Sulfite

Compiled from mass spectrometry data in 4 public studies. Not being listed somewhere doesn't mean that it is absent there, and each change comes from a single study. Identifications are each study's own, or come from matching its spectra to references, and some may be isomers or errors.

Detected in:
- bone marrow (Mus musculus)  1 study
- kidney cortex (Mus musculus)  1 study
- liver (Mus musculus)  1 study

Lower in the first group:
- mild drought vs well watered, both nitrogen sufficient [shoots of Arabidopsis thaliana accession Col-0]: 2.4x (n=7)
- combined drought and nitrogen deficiency vs well watered nitrogen sufficient [shoots of Arabidopsis thaliana accession Col-0]: 1.9x (n=8)
- mild drought vs well watered, both nitrogen sufficient [shoots of Arabidopsis thaliana accession Bur-0]: 3.6x (n=7)
- combined drought and nitrogen deficiency vs well watered nitrogen sufficient [shoots of Arabidopsis thaliana accession Bur-0]: 1.8x (n=7)